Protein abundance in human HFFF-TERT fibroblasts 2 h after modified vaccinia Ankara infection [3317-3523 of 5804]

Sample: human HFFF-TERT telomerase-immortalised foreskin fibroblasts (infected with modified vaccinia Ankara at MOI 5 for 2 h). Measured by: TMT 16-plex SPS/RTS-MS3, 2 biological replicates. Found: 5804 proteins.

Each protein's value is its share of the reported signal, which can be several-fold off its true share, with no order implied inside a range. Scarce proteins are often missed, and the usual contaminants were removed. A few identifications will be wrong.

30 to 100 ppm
- AARS2 Alanine--tRNA ligase, mitochondrial
- ABHD12 Lysophosphatidylserine lipase ABHD12
- ABI2 Abl interactor 2
- ACTR8 Actin-related protein 8
- ACYP1 Acylphosphatase-1
- ADISSP Adipose-secreted signaling protein
- AGO1 Protein argonaute-1
- AKAP8 A-kinase anchor protein 8
- AKT1 RAC-alpha serine/threonine-protein kinase
- AKT3 RAC-gamma serine/threonine-protein kinase
- ALKBH5 RNA demethylase ALKBH5
- ANAPC4 Anaphase-promoting complex subunit 4
- ANKMY2 Ankyrin repeat and MYND domain-containing protein 2
- ANKRD44 Serine/threonine-protein phosphatase 6 regulatory ankyrin repeat subunit B
- APOL2 Apolipoprotein L2
- APOOL MICOS complex subunit MIC27
- ARB2A Cotranscriptional regulator ARB2A
- ARK2N Protein ARK2N
- ASCC2 Activating signal cointegrator 1 complex subunit 2
- B3GLCT Beta-1,3-glucosyltransferase
- BABAM2 BRISC and BRCA1-A complex member 2
- BACC1 BPTF-associated chromatin complex component 1
- BAG5 BAG family molecular chaperone regulator 5
- BAIAP2L1 BAR/IMD domain-containing adapter protein 2-like 1
- BET1 BET1 homolog
- CARHSP1 Calcium-regulated heat-stable protein 1
- CARS2 Probable cysteine--tRNA ligase, mitochondrial
- CASP4 Caspase-4
- CBFB Core-binding factor subunit beta
- CBS Cystathionine beta-synthase
- CBX8 Chromobox protein homolog 8
- CCDC43 Coiled-coil domain-containing protein 43
- CCS Copper chaperone for superoxide dismutase
- CD2BP2 CD2 antigen cytoplasmic tail-binding protein 2
- CD55 Complement decay-accelerating factor
- CDCA8 Borealin
- CDH11 Cadherin-11
- CHMP5 Charged multivesicular body protein 5
- CLEC16A Protein CLEC16A
- CLMP CXADR-like membrane protein
- CORO1A Coronin-1A
- CTCF Transcriptional repressor CTCF
- CYP27A1 Sterol 26-hydroxylase, mitochondrial
- DCP1A mRNA-decapping enzyme 1A
- DDX52 Probable ATP-dependent RNA helicase DDX52
- DPF2 Zinc finger protein ubi-d4
- DPYD Dihydropyrimidine dehydrogenase [NADP(+)]
- E2F4 Transcription factor E2F4
- EDC3 Enhancer of mRNA-decapping protein 3
- EED Polycomb protein EED
- EGLN1 Egl nine homolog 1
- ELMOD2 ELMO domain-containing protein 2
- ELP2 Elongator complex protein 2
- ENOPH1 Enolase-phosphatase E1
- FAM107B Protein FAM107B
- FAM136A Protein FAM136A
- FBXO38 F-box only protein 38
- FHL3 Four and a half LIM domains protein 3
- FLT1 Vascular endothelial growth factor receptor 1
- FMNL2 Formin-like protein 2
- FTL Ferritin light chain
- GEMIN4 Gem-associated protein 4
- GLE1 mRNA export factor GLE1
- GLT8D1 Glycosyltransferase 8 domain-containing protein 1
- GNA11 Guanine nucleotide-binding protein subunit alpha-11
- GNE Bifunctional UDP-N-acetylglucosamine 2-epimerase/N-acetylmannosamine kinase
- GPX7 Glutathione peroxidase 7
- GSTZ1 Maleylacetoacetate isomerase
- GTF3C3 General transcription factor 3C polypeptide 3
- GTF3C4 General transcription factor 3C polypeptide 4
- H1-1 Histone H1.1
- HACD3 Very-long-chain (3R)-3-hydroxyacyl-CoA dehydratase 3
- HAGH Hydroxyacylglutathione hydrolase, mitochondrial
- HARS2 Histidine--tRNA ligase, mitochondrial
- HAUS6 HAUS augmin-like complex subunit 6
- HS1BP3 HCLS1-binding protein 3
- HSPB8 Heat shock protein beta-8
- IFT80 Intraflagellar transport protein 80 homolog
- IK Protein Red
- IKBKB Inhibitor of nuclear factor kappa-B kinase subunit beta
- INTS12 Integrator complex subunit 12
- IP6K1 Inositol hexakisphosphate kinase 1
- ITGB5 Integrin beta-5
- KDELR3 ER lumen protein-retaining receptor 3
- KDM2A Lysine-specific demethylase 2A
- KIAA0319L Dyslexia-associated protein KIAA0319-like protein
- KIDINS220 Kinase D-interacting substrate of 220 kDa
- KIF13A Kinesin-like protein KIF13A
- LIN9 Protein lin-9 homolog
- LLGL1 Lethal(2) giant larvae protein homolog 1
- MAGT1 Dolichyl-diphosphooligosaccharide--protein glycosyltransferase subunit MAGT1
- MAP3K20 Mitogen-activated protein kinase kinase kinase 20
- MARK2 Serine/threonine-protein kinase MARK2
- MB21D2 Nucleotidyltransferase MB21D2
- MCCC1 Methylcrotonoyl-CoA carboxylase subunit alpha, mitochondrial
- MCCC2 Methylcrotonoyl-CoA carboxylase beta chain, mitochondrial
- MED14 Mediator of RNA polymerase II transcription subunit 14
- METTL14 N(6)-adenosine-methyltransferase non-catalytic subunit METTL14
- METTL16 RNA N(6)-adenosine-methyltransferase METTL16
- MFN1 Mitofusin-1
- MICU1 Calcium uptake protein 1, mitochondrial
- MPHOSPH10 U3 small nucleolar ribonucleoprotein protein MPP10
- MRPL2 Large ribosomal subunit protein uL2m
- MRPL24 Large ribosomal subunit protein uL24m
- MRPL48 Large ribosomal subunit protein mL48
- MRPL50 Large ribosomal subunit protein mL50
- MRPS6 Small ribosomal subunit protein bS6m
- MTCL2 Microtubule cross-linking factor 2
- MVA074 Putative 49.8k protein from Vaccinia virus
- MVA153 30 kDa secreted glycoprotein from Vaccinia virus
- MVB12A Multivesicular body subunit 12A
- MXRA7 Matrix-remodeling-associated protein 7
- NCAPD3 Condensin-2 complex subunit D3
- NCK2 Cytoplasmic protein NCK2
- NCOR1 Nuclear receptor corepressor 1
- NCS1 Neuronal calcium sensor 1
- NDUFA12 NADH dehydrogenase [ubiquinone] 1 alpha subcomplex subunit 12
- NDUFB11 NADH dehydrogenase [ubiquinone] 1 beta subcomplex subunit 11, mitochondrial
- NDUFB7 NADH dehydrogenase [ubiquinone] 1 beta subcomplex subunit 7
- NDUFB9 NADH dehydrogenase [ubiquinone] 1 beta subcomplex subunit 9
- NDUFS6 NADH dehydrogenase [ubiquinone] iron-sulfur protein 6, mitochondrial
- NDUFS8 NADH dehydrogenase [ubiquinone] iron-sulfur protein 8, mitochondrial
- NECTIN2 Nectin-2
- NFAT5 Nuclear factor of activated T-cells 5
- NGLY1 Peptide-N(4)-(N-acetyl-beta-glucosaminyl)asparagine amidase
- NHP2 H/ACA ribonucleoprotein complex subunit 2
- NOL9 Polynucleotide 5'-hydroxyl-kinase NOL9
- NR3C1 Glucocorticoid receptor
- NRF1 Nuclear respiratory factor 1
- NSUN6 tRNA (cytosine(72)-C(5))-methyltransferase NSUN6
- NUP35 Nucleoporin NUP35
- NUP85 Nuclear pore complex protein Nup85
- PAFAH1B3 Platelet-activating factor acetylhydrolase IB subunit alpha1
- PALS1 Protein PALS1
- PAWR PRKC apoptosis WT1 regulator protein
- PEF1 Peflin
- PHAX Phosphorylated adapter RNA export protein
- PIN4 Peptidyl-prolyl cis-trans isomerase NIMA-interacting 4
- PKD2 Polycystin-2
- POLR1E DNA-directed RNA polymerase I subunit RPA49
- PPM1A Protein phosphatase 1A
- PPP2CA Serine/threonine-protein phosphatase 2A catalytic subunit alpha isoform
- PRKAB1 5'-AMP-activated protein kinase subunit beta-1
- PRKCE Protein kinase C epsilon type
- PSMG3 Proteasome assembly chaperone 3
- PSPH Phosphoserine phosphatase
- PTGR2 Prostaglandin reductase 2
- PTPRG Receptor-type tyrosine-protein phosphatase gamma
- PTPRK Receptor-type tyrosine-protein phosphatase kappa
- QSOX2 Sulfhydryl oxidase 2
- RAB13 Ras-related protein Rab-13
- RAB4B Ras-related protein Rab-4B
- RAP2C Ras-related protein Rap-2c
- RASA2 Ras GTPase-activating protein 2
- RBFOX2 RNA binding protein fox-1 homolog 2
- RBM15 RNA-binding protein 15
- RBM22 Pre-mRNA-splicing factor RBM22
- RBMS3 RNA-binding motif, single-stranded-interacting protein 3
- RCL1 RNA 3'-terminal phosphate cyclase-like protein
- RECK Reversion-inducing cysteine-rich protein with Kazal motifs
- RELA Transcription factor p65
- RICTOR Rapamycin-insensitive companion of mTOR
- RPP30 Ribonuclease P protein subunit p30
- RPRD1A Regulation of nuclear pre-mRNA domain-containing protein 1A
- RPRD2 Regulation of nuclear pre-mRNA domain-containing protein 2
- RRP9 U3 small nucleolar RNA-interacting protein 2
- RTN3 Reticulon-3
- SEC62 Translocation protein SEC62
- SETD2 Histone-lysine N-methyltransferase SETD2
- SF3B5 Splicing factor 3B subunit 5
- SH3PXD2A SH3 and PX domain-containing protein 2A
- SHOC2 Leucine-rich repeat protein SHOC-2
- SIPA1L1 Signal-induced proliferation-associated 1-like protein 1
- SKA3 Spindle and kinetochore-associated protein 3
- SLC35B2 Adenosine 3'-phospho 5'-phosphosulfate transporter 1
- SMARCD2 SWI/SNF-related matrix-associated actin-dependent regulator of chromatin subfamily D member 2
- SNF8 Vacuolar-sorting protein SNF8
- SPIN1 Spindlin-1
- SS18 Protein SSXT
- STX18 Syntaxin-18
- SURF6 Surfeit locus protein 6
- TANGO6 Transport and Golgi organization protein 6 homolog
- TERF2 Telomeric repeat-binding factor 2
- TEX264 Testis-expressed protein 264
- TMA16 Translation machinery-associated protein 16
- TMA7 Translation machinery-associated protein 7
- TMEM87A Transmembrane protein 87A
- TNFAIP2 Tumor necrosis factor alpha-induced protein 2
- TOP3B DNA topoisomerase 3-beta-1
- TP53BP2 Apoptosis-stimulating of p53 protein 2
- TRIM21 E3 ubiquitin-protein ligase TRIM21
- TRMT6 tRNA (adenine(58)-N(1))-methyltransferase non-catalytic subunit TRM6
- TSC1 Hamartin
- TSPO Translocator protein
- TTC9C Tetratricopeptide repeat protein 9C
- TWSG1 Twisted gastrulation protein homolog 1
- UFSP2 Ufm1-specific protease 2
- VPS18 Vacuolar protein sorting-associated protein 18 homolog
- VPS41 Vacuolar protein sorting-associated protein 41 homolog
- VPS51 Vacuolar protein sorting-associated protein 51 homolog
- WARS2 Tryptophan--tRNA ligase, mitochondrial
- WBP4 WW domain-binding protein 4
- WDR70 WD repeat-containing protein 70
- WDR77 Methylosome protein WDR77
- WWP2 NEDD4-like E3 ubiquitin-protein ligase WWP2
- YY1 Transcriptional repressor protein YY1
- ZNF598 E3 ubiquitin-protein ligase ZNF598